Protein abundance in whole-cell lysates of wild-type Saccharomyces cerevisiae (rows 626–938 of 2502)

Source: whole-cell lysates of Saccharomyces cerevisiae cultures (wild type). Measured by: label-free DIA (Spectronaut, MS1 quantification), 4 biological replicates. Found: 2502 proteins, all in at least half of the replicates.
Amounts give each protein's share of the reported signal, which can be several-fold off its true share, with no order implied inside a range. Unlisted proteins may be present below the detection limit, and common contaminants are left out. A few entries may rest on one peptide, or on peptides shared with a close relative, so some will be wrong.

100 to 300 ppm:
ABP140 [Q08641]; ACO2 [P39533]; ADE4 [P04046]; AFG2 [P32794]; ALF1 [P53904]; ALT1 [P52893]; AMD1 [P15274]; AMS1 [P22855]; APL6 [P46682]; ARC35 [P53731]; ARC40 [P38328]; ARG4 [P04076]; ARI1 [P53111]; ARL1 [P38116]; ARP2 [P32381]; ATF2 [P53296]; ATG33 [Q06485]; ATP3 [P38077]; AUR1 [P36107]; BBC1 [P47068]; BMH2 [P34730]; BNA3 [P47039]; BPT1 [P14772]; CAF20 [P12962].
CAF40 [P53829]; CAP1 [P28495]; CAR1 [P00812]; CBR1 [P38626]; CDC10 [P25342]; CDC11 [P32458]; CDC12 [P32468]; CDC28 [P00546]; CDC53 [Q12018]; CDS1 [P38221]; CHA1 [P25379]; CHS5 [Q12114]; CIC1 [P38779]; CKA1 [P15790]; CLC1 [P17891]; CMK2 [P22517]; COQ9 [Q05779]; COX13 [P32799]; CPS1 [P27614]; CRP1 [P38845]; CSE1 [P33307]; CTT1 [P06115]; CUB1 [Q08977]; CWH41 [P53008].
DBP10 [Q12389]; DBP5 [P20449]; DBP9 [Q06218]; DCS1 [Q06151]; DIM1 [P41819]; DIP5 [P53388]; DLD2 [P46681]; DNM1 [P54861]; DPM1 [P14020]; DRS1 [P32892]; DUT1 [P33317]; ECM29 [P38737]; ECM33 [P38248]; EIS1 [Q05050]; EMG1 [Q06287]; EMP70 [P32802]; ENA2/ENA5 [Q01896]; EPS1 [P40557]; ERB1 [Q04660]; ERG2 [P32352]; ERG25 [P53045]; ERG26 [P53199]; ERG27 [Q12452]; ERG3 [P32353].
ERG5 [P54781]; ERO1 [Q03103]; ERP2 [P39704]; ESS1 [P22696]; EXG1 [P23776]; FCY2 [P17064]; FRA1 [Q07825]; FSF1 [Q12029]; GAS1 [P22146]; GAS5 [Q08193]; GCD10 [P41814]; GCD2 [P12754]; GCV2 [P49095]; GCV3 [P39726]; GIR2 [Q03768]; GLO3 [P38682]; GPD2 [P41911]; GRE2 [Q12068]; GRE3 [P38715]; GSH2 [Q08220]; HCH1 [P53834]; HCR1 [Q05775]; HEK2 [P38199]; HEM15 [P16622].
HGH1 [P48362]; HHT1 [P61830]; HMF1 [P40037]; HOC1 [P47124]; HOG1 [P32485]; HSP78 [P33416]; HTZ1 [Q12692]; HXT7 [P39004]; IDP3 [P53982]; ILM1 [P47155]; IMD2 [P38697]; IPI3 [P53877]; IRA1 [P18963]; IST2 [P38250]; KAP95 [Q06142]; KIN28 [P06242]; KRE33 [P53914]; KRE6 [P32486]; KRE9 [P39005]; KTR3 [P38130]; LAP2 [Q10740]; LAP3 [Q01532]; LCB1 [P25045]; LCB2 [P40970].
LHS1 [P36016]; LOC1 [P43586]; LSC2 [P53312]; LSG1 [P53145]; LSM4 [P40070]; LYP1 [P32487]; LYS1 [P38998]; LYS9 [P38999]; MAE1 [P36013]; MAK10 [Q02197]; MAK5 [P38112]; MCM2 [P29469]; MCM3 [P24279]; MCM6 [P53091]; MCY1 [P53206]; MDH2 [P22133]; MDM20 [Q12387]; MDN1 [Q12019]; MEF1 [P25039]; MKT1 [P40850]; MLP1 [Q02455]; MNN11 [P46985]; MNN2 [P38069]; MNN5 [P46982].
MNN9 [P39107]; MOT2 [P34909]; MRPS12 [P53732]; MRS6 [P32864]; MRT4 [P33201]; MSH3 [P25336]; MSS116 [P15424]; MTD1 [Q02046]; MYO2 [P19524]; NAN1 [Q02931]; NAT1 [P12945]; NFS1 [P25374]; NGG1 [P32494]; NIF3 [P53081]; NMA1 [Q06178]; NMA111 [P53920]; NMT1 [P14743]; NOC2 [P39744]; NOG2 [P53742]; NOP13 [P53883]; NOP15 [P53927]; NPA3 [P47122]; NPC2 [Q12408]; NPL4 [P33755].
NSP1 [P14907]; NUG1 [P40010]; OAC1 [P32332]; OLE1 [P21147]; ORM1/ORM2 [P53224]; OTU2 [P38747]; PAA1 [Q12447]; PBR1 [P53878]; PCS60 [P38137]; PEP1 [P32319]; PGA3 [Q12746]; PGM2 [P37012]; PHB2 [P50085]; PHO13 [P19881]; PHO3 [P24031]; PHO8 [P11491]; PHO86 [P46956]; PIS1 [P06197]; PMR1 [P13586]; PMT1 [P33775]; PMT4 [P46971]; PNC1 [P53184]; POL5 [P39985]; PRB1 [P09232].
PRE5 [P40302]; PRE8 [P23639]; PRS5 [Q12265]; PSE1 [P32337]; PTH2 [P34222]; PUF3 [Q07807]; PUF4 [P25339]; PUF6 [Q04373]; PUP3 [P25451]; PUS1 [Q12211]; PUS7 [Q08647]; PWP1 [P21304]; PYC1 [P11154]; PYP1 [P53981]; QCR2 [P07257]; QNS1 [P38795]; RBG1 [P39729]; RBG2 [P53295]; RCO1 [Q04779]; RFA1 [P22336]; RFC2 [P40348]; RHO3 [Q00245]; RIA1 [P53893]; RIM1 [P32445].
RIO2 [P40160]; RIX7 [Q07844]; RKI1 [Q12189]; RMT2 [Q03305]; RPA49 [Q01080]; RPC40 [P07703]; RPC82 [P32349]; RPL21A [Q02753]; RPL39 [P04650]; RPN11 [P43588]; RPN12 [P32496]; RPS26A/RPS26B [P39938]; RQC2 [Q12532]; RRP12 [Q12754]; RRP8 [P38961]; RSM23 [Q01163]; RSM25 [P40496]; RTG2 [P32608]; SAM4 [Q08985]; SBA1 [P28707]; SCL1 [P21243]; SDS22 [P36047]; SEC16 [P48415]; SEC18 [P18759].
SEC7 [P11075]; SER2 [P42941]; SER33 [P40510]; SEY1 [Q99287]; SFB3 [P38810]; SFM1 [Q12314]; SGT2 [Q12118]; SHB17 [P36136]; SHE10 [P53075]; SHP1 [P34223]; SIS1 [P25294]; SLA1 [P32790]; SLC1 [P33333]; SLH1 [P53327]; SLY1 [P22213]; SNQ2 [P32568]; SNU13 [P39990]; SOL1 [P50278]; SPT16 [P32558]; SRM1 [P21827]; SRP40 [P32583]; SRP68 [P38687]; SSA4 [P22202]; STH1 [P32597].
SVF1 [Q05515]; SXM1 [Q04175]; TCB3 [Q03640]; TED1 [P40533]; TIF6 [Q12522]; TMA20 [P89886]; TMA46 [Q12000]; TMA64 [Q04600]; TOR2 [P32600]; TPA1 [P40032]; TPK3 [P05986]; TRM1 [P15565]; TSC13 [Q99190]; TSL1 [P38427]; TUB3 [P09734]; UBP1 [P25037]; UBP3 [Q01477]; UBP6 [P43593]; UFD2 [P54860]; URA5 [P13298]; URB1 [P34241]; USO1 [P25386]; UTP10 [P42945]; VAC8 [P39968].
VAM10 [Q08474]; VID27 [P40157]; VIP1 [Q06685]; VOA1 [P53262]; VPS21 [P36017]; VPS24 [P36095]; VPS4 [P52917]; VPS74 [Q06385]; VRP1 [P37370]; YBL036C [P38197]; YCK2 [P23292]; YET1 [P35723]; YGR111W [P53265]; YKT6 [P36015]; YMR027W [Q04371]; YMR099C [Q03161]; YMR226C [Q05016]; YMR315W [Q04869]; YNK1 [P36010]; YNL108C [P53929]; YPR1 [Q12458]; YPT7 [P32939]; YRB2 [P40517]; YTM1 [Q12024].
ZPR1 [P53303].